## Serum small molecules immediately after a race walk versus before, in male athletes (positive-mode LC-MS)

Male student race walkers gave fasting serum in the morning before a race walk and again right after finishing, about two hours later. Metabolites were measured by untargeted reversed-phase LC-MS in positive mode. Prolonged endurance exercise increases fatty acid oxidation in muscle and breaks down ATP, processes whose intermediates can appear in blood.

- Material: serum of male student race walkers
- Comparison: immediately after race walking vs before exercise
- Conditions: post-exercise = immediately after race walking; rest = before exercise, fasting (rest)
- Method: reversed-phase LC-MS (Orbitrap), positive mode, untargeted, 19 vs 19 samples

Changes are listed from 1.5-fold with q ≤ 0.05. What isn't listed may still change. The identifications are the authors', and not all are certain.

Of 260 compounds compared, 27 were higher and 3 lower in “post-exercise” than in “rest”.

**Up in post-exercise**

| molecule | factor | same direction in | q |
| --- | --- | --- | --- |
| CAR 16:2 | 3.7-fold | 19/19 | 2e-07 |
| His-Trp | 3.2-fold | 17/19 | 0.0008 |
| CAR 14:1 | 2.6-fold | 19/19 | 2e-06 |
| CAR 12:1 | 2.5-fold | 19/19 | 3e-05 |
| CAR 14:2 | 2.5-fold | 19/19 | 2e-05 |
| CAR 16:1 | 2.3-fold | 19/19 | 2e-07 |
| Xanthine | 2.2-fold | 19/19 | 4e-08 |
| CAR 12:0 | 2.2-fold | 19/19 | 2e-05 |
| Gly-Glu | 2.2-fold | 19/19 | 0.003 |
| CAR 14:0 | 2.2-fold | 19/19 | 4e-06 |
| CAR 18:3 | 2.1-fold | 16/19 | 0.03 |
| Sphinganine | 1.9-fold | 19/19 | 7e-07 |
| Kynurenic acid | 1.9-fold | 18/19 | 8e-06 |
| Sphinganine 1-phosphate | 1.9-fold | 19/19 | 2e-11 |
| CAR 9:0 | 1.9-fold | 18/19 | 0.0008 |
| Asp-Phe | 1.9-fold | 15/19 | 0.003 |
| Acetylcarnitine | 1.9-fold | 19/19 | 4e-08 |
| CAR 6:0 | 1.8-fold | 18/19 | 1e-05 |
| CAR 13:0 | 1.7-fold | 18/19 | 0.004 |
| CAR 5:1 | 1.7-fold | 17/19 | 0.001 |
| CAR 20:1 | 1.7-fold | 19/19 | 0.0001 |
| CAR 18:1 | 1.6-fold | 19/19 | 1e-05 |
| 2-Methylguanosine | 1.6-fold | 17/19 | 0.008 |
| Serotonin | 1.6-fold | 16/19 | 0.008 |
| Hypoxanthine | 1.6-fold | 19/19 | 0.0005 |
| Asp-Ile | 1.6-fold | 15/19 | 0.02 |
| Sphingosine | 1.6-fold | 18/19 | 0.0002 |

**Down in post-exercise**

| name | factor | same direction in | q |
| --- | --- | --- | --- |
| Glycerophosphocholine | 1.9-fold | 17/19 | 0.007 |
| Lysine | 1.6-fold | 19/19 | 2e-06 |
| Arginine | 1.6-fold | 17/19 | 0.0001 |

Most rises are in acylcarnitines of various chain lengths, including acetylcarnitine, along with the purine breakdown products hypoxanthine and xanthine, a typical signature of sustained exercise. Sphinganine, sphingosine and sphinganine 1-phosphate also increase. Some fluid shift and haemoconcentration during exercise may add a modest general rise to serum compounds.